# Pseudomonas aeruginosa Transport permease protein (PA2811)

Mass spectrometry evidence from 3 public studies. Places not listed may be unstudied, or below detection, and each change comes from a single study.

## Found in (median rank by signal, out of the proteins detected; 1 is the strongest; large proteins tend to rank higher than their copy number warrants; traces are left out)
- cultured cells | rank 1900 of 4100 (1 study)

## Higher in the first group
- carbenicillin (4 h) vs untreated 4 h control, in Pseudomonas aeruginosa clinical isolate LESB58 grown in cation-adjusted Mueller-Hinton broth: 2.2x (n=4)

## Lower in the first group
- 10 µM D3 vs DMSO, in Pseudomonas aeruginosa PAO1 cells: 1.5x (n=4)